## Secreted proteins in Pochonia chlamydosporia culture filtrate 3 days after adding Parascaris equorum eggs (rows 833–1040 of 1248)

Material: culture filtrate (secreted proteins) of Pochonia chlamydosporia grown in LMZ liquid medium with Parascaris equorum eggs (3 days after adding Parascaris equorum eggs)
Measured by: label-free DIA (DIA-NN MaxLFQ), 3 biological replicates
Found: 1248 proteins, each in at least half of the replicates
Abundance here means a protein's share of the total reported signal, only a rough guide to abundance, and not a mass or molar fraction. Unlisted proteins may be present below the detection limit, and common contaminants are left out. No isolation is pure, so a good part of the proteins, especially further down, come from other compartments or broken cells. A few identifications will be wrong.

833. VFPPC_08725 Glycine cleavage system P protein [A0A179FNU4] | 37 ppm
834. VFPPC_05265 Carbon-nitrogen hydrolase [A0A179FU75] | 36 ppm
835. VFPPC_02091 xanthine dehydrogenase [A0A179F6K6] | 36 ppm, detected in 2 of 3
836. VFPPC_08926 nicotinate phosphoribosyltransferase [A0A179FD30] | 36 ppm, detected in 2 of 3
837. VFPPC_06581 Uncharacterized protein [A0A179F4W4] | 36 ppm
838. VFPPC_06079 Acyl-CoA dehydrogenase [A0A179FH67] | 36 ppm
839. VFPPC_04860 Peptidylarginine deiminase-like enzyme [A0A179FTS2] | 36 ppm
840. VFPPC_08888 peptide-methionine (S)-S-oxide reductase [A0A179FCY9] | 36 ppm
841. VFPPC_04810 Hsp70 protein domain-containing protein [A0A179FTL1] | 36 ppm
842. VFPPC_09500 thioredoxin-dependent peroxiredoxin [A0A179F884] | 36 ppm, detected in 2 of 3
843. VFPPC_10965 Disulfide isomerase [A0A179EZY8] | 35 ppm
844. VFPPC_08605 1-aminocyclopropane-1-carboxylate synthase [A0A179FPK1] | 35 ppm
845. VFPPC_00193 tyrosinase [A0A179G2Q4] | 35 ppm
846. VFPPC_06155 Zinc metalloprotease [A0A179FH87] | 35 ppm
847. VFPPC_00082 D-lysergyl-peptide-synthetase subunit 1 [A0A179G2C9] | 35 ppm
848. VFPPC_00848 Involucrin repeat protein [A0A179G5D5] | 35 ppm, detected in 2 of 3
849. VFPPC_07135 Guanyl-nucleotide exchange factor (Sec7) [A0A179F9T5] | 35 ppm
850. VFPPC_05970 Bubble protein [A0A179FGL5] | 35 ppm
851. ADK1 Adenylate kinase [A0A179G7G3] | 35 ppm
852. VFPPC_16828 Septin [A0A179F3T9] | 35 ppm, detected in 2 of 3
853. VFPPC_02035 NAD dependent epimerase/dehydratase [A0A179F781] | 35 ppm
854. VFPPC_18023 CHORD domain-containing protein [A0A219APN3] | 34 ppm
855. VFPPC_13408 Aminotransferase, class IV [A0A179G099] | 34 ppm
856. VFPPC_11133 Phytanoyl-CoA dioxygenase [A0A179FB91] | 34 ppm
857. VFPPC_05998 DUF7029 domain-containing protein [A0A179FHP7] | 34 ppm
858. VFPPC_03631 Hydroxymethylglutaryl-CoA synthase [A0A179G1U2] | 34 ppm
859. VFPPC_00493 Actin-related protein 2/3 complex subunit [A0A179G5V1] | 34 ppm, detected in 2 of 3
860. VFPPC_10445 asparagine--tRNA ligase [A0A179F1P2] | 34 ppm
861. VFPPC_05356 Cellulase [A0A179FG77] | 34 ppm
862. VFPPC_01628 Alpha-1,2-mannosidase subfamily [A0A179G8A7] | 33 ppm
863. VFPPC_15601 Eukaryotic translation initiation factor 3 subunit M [A0A179FZP2] | 33 ppm, detected in 2 of 3
864. VFPPC_00632 Thioredoxin [A0A179G4K1] | 33 ppm
865. VFPPC_06371 Peptidase S28 [A0A179FJM7] | 33 ppm
866. MET3 Sulfate adenylyltransferase [A0A179FRY5] | 33 ppm
867. VFPPC_07994 Alpha-L-arabinofuranosidase [A0A179FLD1] | 33 ppm
868. VFPPC_10478 FAD binding domain-containing protein [A0A179F219] | 33 ppm
869. VFPPC_16183 Aromatic aminotransferase Aro8 [A0A179FF75] | 33 ppm
870. VFPPC_02641 Calcium homeostasis protein Regucalcin [A0A179FYC5] | 33 ppm
871. VFPPC_04496 cyclin-dependent kinase [A0A179FT92] | 33 ppm, detected in 2 of 3
872. VFPPC_09509 glycerol kinase [A0A179F892] | 33 ppm, detected in 2 of 3
873. VFPPC_13052 Large ribosomal subunit protein mL50 [A0A179G8B9] | 32 ppm, detected in 2 of 3
874. VFPPC_07947 X-Pro dipeptidyl-peptidase [A0A179FMT4] | 32 ppm
875. VFPPC_07241 Coatomer subunit epsilon [A0A179F9R3] | 32 ppm
876. VFPPC_14330 Helix-turn-helix domain-containing protein [A0A179FMJ8] | 32 ppm
877. VFPPC_07296 CECR1 family adenosine deaminase [A0A179F986] | 32 ppm
878. VFPPC_06028 Endoglucanase [A0A179FHD0] | 32 ppm
879. VFPPC_08906 Translation Initiation Factor Eif4e [A0A179FBZ1] | 32 ppm
880. VFPPC_01635 Stomatin family protein [A0A179G980] | 32 ppm, detected in 2 of 3
881. VFPPC_00486 CAIB/BAIF family enzyme [A0A179G5U1] | 32 ppm
882. VFPPC_06536 Haloacid dehalogenase [A0A179FJK3] | 32 ppm
883. VFPPC_09326 Carboxylic ester hydrolase [A0A179F7U6] | 32 ppm
884. VFPPC_00032 Metallophosphoesterase [A0A179G251] | 32 ppm
885. VFPPC_14695 Glycoside hydrolase family 12 [A0A179F3S9] | 32 ppm
886. VFPPC_15785 CND01770-like protein [A0A179FS88] | 31 ppm
887. ADI1 Acireductone dioxygenase [A0A179FTC2] | 31 ppm
888. VFPPC_15088 Arp2/3 complex 34 kDa subunit [A0A179G527] | 31 ppm, detected in 2 of 3
889. VFPPC_13271 6-hydroxy-D-nicotine oxidase [A0A179FXD2] | 31 ppm
890. VFPPC_04933 Glycogen debranching enzyme [A0A179FU19] | 31 ppm
891. VFPPC_02948 Ribosome maturation protein SDO1 [A0A179FZ78] | 31 ppm, detected in 2 of 3
892. VFPPC_05806 ATP-dependent metallopeptidase HflB [A0A179FGY3] | 31 ppm, detected in 2 of 3
893. VFPPC_07824 Amidohydrolase [A0A179FKT8] | 31 ppm
894. VFPPC_16814 CBF/NF-Y family transcription factor [A0A179F3G5] | 31 ppm, detected in 2 of 3
895. VFPPC_17819 Thioredoxin reductase [A0A219AQB7] | 31 ppm
896. VFPPC_15406 Complex I intermediate-associated protein 30 [A0A179G9A0] | 30 ppm
897. VFPPC_06196 12-oxophytodienoate reductase [A0A179FHJ2] | 30 ppm
898. VFPPC_09610 Uncharacterized protein [A0A179F8S8] | 30 ppm
899. VFPPC_14804 Uncharacterized protein [A0A179F498] | 30 ppm
900. VFPPC_04951 Vacuolar carboxypeptidase Cps1 [A0A179FUH0] | 30 ppm
901. VFPPC_01625 Peptidase M20 domain-containing protein 2 [A0A179GA59] | 30 ppm
902. VFPPC_08303 FAD-binding domain-containing protein [A0A179FNC9] | 30 ppm
903. VFPPC_05280 Beta-N-acetylglucosaminidase [A0A179FVS1] | 30 ppm
904. VFPPC_02805 Epoxide hydrolase [A0A179FYY0] | 30 ppm
905. VFPPC_01644 Intermediate filament protein [A0A179G8D7] | 30 ppm
906. VFPPC_10936 Aminotransferase [A0A179EZX1] | 29 ppm
907. VFPPC_12961 Nucleolar protein 58 [A0A179G5Z1] | 29 ppm, detected in 2 of 3
908. VFPPC_13651 Protein yippee-like [A0A179FSB0] | 29 ppm
909. VFPPC_04478 Ribonucleoside-diphosphate reductase small chain [A0A179FSU8] | 29 ppm
910. VFPPC_06934 Glycoside hydrolase family 16 [A0A179FAX6] | 29 ppm
911. VFPPC_08523 Phosphotransferase [A0A179FNX6] | 29 ppm, detected in 2 of 3
912. VFPPC_17910 Protein yippee-like [A0A219AQ16] | 29 ppm
913. VFPPC_04003 RADC family protein [A0A179FPT2] | 29 ppm
914. VFPPC_14559 Peroxidase [A0A179FCY7] | 29 ppm
915. VFPPC_14508 Small nuclear ribonucleoprotein G [A0A179FC89] | 29 ppm, detected in 2 of 3
916. VFPPC_00137 Mitochondrial NADH-ubiquinone oxidoreductase [A0A179G2K0] | 29 ppm, detected in 2 of 3
917. VFPPC_09934 Non-hemolytic phospholipase C [A0A179F325] | 29 ppm
918. VFPPC_09280 Branched-chain-amino-acid aminotransferase [A0A179F7P3] | 29 ppm
919. VFPPC_02089 Kynurenine aminotransferase [A0A179F6I3] | 29 ppm
920. VFPPC_02696 Pyruvate dehydrogenase protein x component [A0A179FYZ3] | 29 ppm, detected in 2 of 3
921. VFPPC_06290 Methyltransferase family protein [A0A179FJC2] | 28 ppm
922. VFPPC_01388 Nucleoporin SONB [A0A179G7G9] | 28 ppm, detected in 2 of 3
923. VFPPC_04730 Vacuolar ATP synthase subunit E [A0A179FTG8] | 28 ppm
924. VFPPC_03559 Mitochondrial 54S ribosomal protein YmL3 [A0A179G004] | 28 ppm, detected in 2 of 3
925. VFPPC_00265 Cellular morphogenesis protein [A0A179G3A4] | 28 ppm
926. VFPPC_06690 non-specific serine/threonine protein kinase [A0A179F559] | 28 ppm
927. VFPPC_13079 3,4-dihydroxy-2-butanone 4-phosphate synthase [A0A179G7L3] | 28 ppm
928. VFPPC_06228 cysteine--tRNA ligase [A0A179FHP5] | 28 ppm, detected in 2 of 3
929. VFPPC_00134 Heterogeneous nuclear ribonucleoprotein HRP1 [A0A179G408] | 28 ppm
930. VFPPC_04307 Multiprotein-bridging factor 1 [A0A179FS75] | 28 ppm
931. VFPPC_09220 DEAD/DEAH box helicase [A0A179FD01] | 28 ppm
932. VFPPC_04427 Candidapepsin-4 [A0A179FR91] | 28 ppm
933. VFPPC_07789 Carboxylic ester hydrolase [A0A179FLL3] | 28 ppm
934. VFPPC_09146 RNA binding protein Pym [A0A179FD19] | 28 ppm
935. VFPPC_00724 Glutamate-1-semialdehyde 2,1-aminomutase [A0A179G4T7] | 28 ppm
936. VFPPC_03160 ATP-dependent helicase NAM7 [A0A179G051] | 27 ppm
937. VFPPC_06832 Uncharacterized protein [A0A179F5N1] | 27 ppm
938. VFPPC_07315 C6 zinc finger domain-containing protein [A0A179FA61] | 27 ppm
939. VFPPC_09172 Ammonium-dependent carbamoyl phosphate synthetase [A0A179FDW4] | 27 ppm, detected in 2 of 3
940. VFPPC_14058 Porphobilinogen deaminase [A0A179FJ28] | 27 ppm
941. VFPPC_10220 Alcohol oxidase [A0A179F1B3] | 27 ppm
942. VFPPC_08712 Prolyl aminopeptidase (Secreted protein) [A0A179FNS4] | 27 ppm
943. VFPPC_04026 Lipase [A0A179FPW8] | 27 ppm
944. VFPPC_11130 Hybrid NRPS/PKS enzyme [A0A179FB41] | 27 ppm
945. VFPPC_09408 Mitogen-activated protein kinase [A0A179F833] | 27 ppm, detected in 2 of 3
946. VFPPC_05136 26S proteasome regulatory subunit RPN1 [A0A179FTQ9] | 27 ppm
947. VFPPC_16664 Uncharacterized protein [A0A179F639] | 27 ppm
948. VFPPC_05658 protein disulfide-isomerase [A0A179FGH0] | 27 ppm
949. VFPPC_00916 UDP-galactopyranose mutase [A0A179G5L9] | 27 ppm
950. VFPPC_10263 Guanine deaminase [A0A179F197] | 26 ppm
951. VFPPC_02717 Lectin family integral membrane protein [A0A179FX52] | 26 ppm
952. VFPPC_00578 Glycosyl transferase CAP10 domain-containing protein [A0A179G5K9] | 26 ppm
953. VFPPC_03156 t-SNARE protein [A0A179FYI5] | 26 ppm, detected in 2 of 3
954. VFPPC_05877 Cell wall biogenesis protein phosphatase Ssd1 [A0A179FGG7] | 26 ppm
955. VFPPC_13716 Extracellular serine-rich protein [A0A179FUI9] | 26 ppm
956. VFPPC_08598 Importin beta-1 subunit [A0A179FQ05] | 26 ppm
957. VFPPC_07836 Alpha-galactosidase [A0A179FL05] | 26 ppm
958. VFPPC_09803 Actin lateral binding protein [A0A179FDF8] | 26 ppm, detected in 2 of 3
959. VFPPC_05074 Mitotic checkpoint protein BUB3 [A0A179FUL0] | 26 ppm, detected in 2 of 3
960. VFPPC_17976 Ankyrin repeat domain-containing protein [A0A219AQ41] | 25 ppm, detected in 2 of 3
961. VFPPC_07215 Pali-domain-containing protein [A0A179F9V3] | 25 ppm
962. VFPPC_09041 Amidohydrolase [A0A179FCY6] | 25 ppm
963. VFPPC_03137 MYG1 protein [A0A179FYF5] | 25 ppm, detected in 2 of 3
964. VFPPC_17916 Protein transport protein SEC61 alpha subunit [A0A219AQ91] | 25 ppm, detected in 2 of 3
965. VFPPC_07089 Vacuolar ATP synthase subunit D [A0A179FA34] | 25 ppm
966. VFPPC_12867 6,7-dimethyl-8-ribityllumazine synthase [A0A179G4S9] | 25 ppm
967. VFPPC_02020 1,3-beta-glucanosyltransferase [A0A179F6M5] | 25 ppm
968. VFPPC_14024 O-methyltransferase [A0A179FI49] | 25 ppm
969. VFPPC_03465 Aerobactin siderophore biosynthesis protein iucB [A0A179G0B1] | 25 ppm, detected in 2 of 3
970. VFPPC_10070 Carboxylic ester hydrolase [A0A179F3I9] | 25 ppm
971. VFPPC_08380 Transcription elongation factor [A0A179FP74] | 25 ppm, detected in 2 of 3
972. VFPPC_13942 Arginine biosynthesis bifunctional protein ArgJ, mitochondrial [A0A179FGR9] | 25 ppm, detected in 2 of 3
973. VFPPC_14783 C6 transcription factor [A0A179F4S4] | 24 ppm
974. VFPPC_06722 Arylsulfatase [A0A179F5I4] | 24 ppm, detected in 2 of 3
975. VFPPC_07095 Ribose-5-phosphate isomerase [A0A179FAY0] | 24 ppm, detected in 2 of 3
976. VFPPC_04246 2-ketogluconate reductase [A0A179FQM4] | 24 ppm
977. VFPPC_13165 Glyoxalase/bleomycin resistance protein/dioxygenase [A0A179GA75] | 24 ppm
978. VFPPC_07973 phosphoglycerate mutase (2,3-diphosphoglycerate-independent) [A0A179FLA1] | 24 ppm, detected in 2 of 3
979. VFPPC_01414 Carboxypeptidase [A0A179G8E0] | 24 ppm
980. VFPPC_15278 Protein wos2 [A0A179G6Z0] | 24 ppm
981. VFPPC_09865 Alpha-1,2 mannosyltransferase KTR1 [A0A179FDJ9] | 24 ppm
982. VFPPC_14360 HIT family protein 1 [A0A179FNG2] | 24 ppm
983. VFPPC_03317 Sphingomyelin phosphodiesterase [A0A179FZU9] | 24 ppm
984. VFPPC_12678 Glycoside hydrolase family 16 [A0A179G2I8] | 24 ppm
985. VFPPC_03605 Aromatic-L-amino-acid decarboxylase [A0A179G1N6] | 24 ppm
986. VFPPC_05511 V-type proton ATPase subunit C [A0A179FFK9] | 24 ppm
987. VFPPC_10483 Endo-chitosanase [A0A179F1U1] | 24 ppm
988. VFPPC_11096 Peptidylarginine deiminase [A0A179FBF8] | 24 ppm
989. VFPPC_16421 Alpha-1,4 glucan phosphorylase [A0A179FCH4] | 24 ppm
990. VFPPC_01997 SPX domain-containing protein [A0A179F6H7] | 23 ppm
991. VFPPC_09216 tripeptidyl-peptidase II [A0A179FE56] | 23 ppm
992. VFPPC_16007 Sugar phosphate phosphatase [A0A179FMQ9] | 23 ppm
993. VFPPC_07457 Glycoside hydrolase family 79 [A0A179FKE6] | 23 ppm
994. VFPPC_08702 Proline-specific permease [A0A179FNR5] | 23 ppm
995. VFPPC_07896 Amidohydrolase [A0A179FLW8] | 23 ppm
996. VFPPC_00773 Protein transport protein SEC31 [A0A179G6Y6] | 23 ppm, detected in 2 of 3
997. VFPPC_01572 KH domain-containing protein [A0A179G841] | 23 ppm, detected in 2 of 3
998. VFPPC_01642 Homoserine dehydrogenase [A0A179G9J9] | 23 ppm, detected in 2 of 3
999. VFPPC_08936 DnaJ domain-containing protein [A0A179FD90] | 23 ppm
1000. VFPPC_07121 uridine/cytidine kinase [A0A179F9W0] | 23 ppm, detected in 2 of 3
1001. VFPPC_01603 GNAT family acetyltransferase [A0A179G881] | 23 ppm
1002. VFPPC_01730 beta-aspartyl-peptidase [A0A179G8N3] | 23 ppm
1003. VFPPC_02386 Alcohol dehydrogenase, zinc-containing [A0A179FVX7] | 23 ppm
1004. VFPPC_09022 Carbamoyl-phosphate synthase, mitochondrial [A0A179FCA8] | 23 ppm
1005. VFPPC_14014 Glycoside hydrolase, family 25, active site protein [A0A179FJI1] | 22 ppm, detected in 2 of 3
1006. VFPPC_02842 C6 transcription factor [A0A179FZG8] | 22 ppm
1007. VFPPC_10001 Laccase-1 [A0A179F3A0] | 22 ppm
1008. VFPPC_08214 Importin beta-3 subunit [A0A179FMW9] | 22 ppm
1009. VFPPC_04435 Pyruvate dehydrogenase E1 component subunit alpha [A0A179FRB1] | 22 ppm, detected in 2 of 3
1010. VFPPC_13862 Probable acetate kinase [A0A179FGW7] | 22 ppm, detected in 2 of 3
1011. VFPPC_01755 Dienelactone hydrolase [A0A179G9N0] | 22 ppm
1012. VFPPC_14498 60S ribosomal protein L23 [A0A179FBY8] | 22 ppm
1013. VFPPC_09286 Glutathione S-transferase-like protein [A0A179F8F0] | 22 ppm, detected in 2 of 3
1014. VFPPC_03206 Formamidase [A0A179G041] | 22 ppm
1015. VFPPC_14011 RNA helicase [A0A179FI00] | 22 ppm
1016. VFPPC_10946 Oligopeptide transporter [A0A179F0D3] | 21 ppm
1017. VFPPC_04986 Transmembrane 9 superfamily member [A0A179FU87] | 21 ppm, detected in 2 of 3
1018. VFPPC_05435 Galactokinase [A0A179FGC0] | 21 ppm, detected in 2 of 3
1019. VFPPC_04443 3-phytase [A0A179FRE0] | 21 ppm
1020. VFPPC_02847 WSC domain-containing protein [A0A179FXK5] | 21 ppm
1021. VFPPC_08316 Glutamine-dependent NAD(+) synthetase [A0A179FP17] | 21 ppm
1022. VFPPC_07537 Palmitoyl-protein thioesterase 1 [A0A179FLN6] | 21 ppm
1023. VFPPC_03129 beta-glucosidase [A0A179FYE5] | 21 ppm
1024. VFPPC_06683 Allantoin catabolism protein [A0A179F550] | 21 ppm
1025. VFPPC_06548 Glycosyl hydrolase [A0A179FIT6] | 21 ppm
1026. VFPPC_08125 Eukaryotic translation initiation factor 2A [A0A179FNK0] | 21 ppm
1027. VFPPC_08758 RNA recognition motif domain-containing protein [A0A179FBI7] | 21 ppm
1028. VFPPC_00088 Dihydrodipicolinate synthetase [A0A179G4E2] | 20 ppm
1029. VFPPC_13987 Uncharacterized protein [A0A179FHQ4] | 20 ppm
1030. VFPPC_02545 Peptidyl-prolyl cis-trans isomerase [A0A179FXA7] | 20 ppm, detected in 2 of 3
1031. TIF34 Eukaryotic translation initiation factor 3 subunit I [A0A179G2K2] | 20 ppm, detected in 2 of 3
1032. VFPPC_02714 Splicing factor 3B subunit 3 [A0A179FYL5] | 20 ppm, detected in 2 of 3
1033. VFPPC_14437 Cortical patch protein [A0A179FP32] | 20 ppm, detected in 2 of 3
1034. VFPPC_07645 histidine--tRNA ligase [A0A179FL07] | 20 ppm, detected in 2 of 3
1035. VFPPC_03769 chitinase [A0A179F256] | 20 ppm
1036. VFPPC_14441 Developmental protein fluG [A0A179FNK9] | 20 ppm, detected in 2 of 3
1037. VFPPC_01398 CCR4-NOT core subunit CDC39 [A0A179G7I4] | 20 ppm
1038. VFPPC_11132 Dimeric alpha-beta barrel [A0A179FB44] | 20 ppm
1039. VFPPC_10751 Hydrophobic surface binding protein A domain-containing protein [A0A179F4I1] | 20 ppm
1040. VFPPC_00920 Tetratricopeptide repeat protein 36 [A0A179G7H7] | 19 ppm